Title: Sus scrofa XP_020937309.1 (cysteine-rich protein 1)

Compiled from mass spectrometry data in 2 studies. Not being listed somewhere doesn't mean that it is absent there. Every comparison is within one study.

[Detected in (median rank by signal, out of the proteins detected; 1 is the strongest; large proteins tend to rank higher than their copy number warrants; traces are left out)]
muscle satellite cells [no. 900 of 2700 (1 study)]
skeletal muscle [no. 1100 of 2100 (1 study)]

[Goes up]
differentiated vs proliferating, DMD, in satellite cells isolated from skeletal muscle of 3-day-old pigs and expanded in culture: quantified only in DMD differentiated (n=4)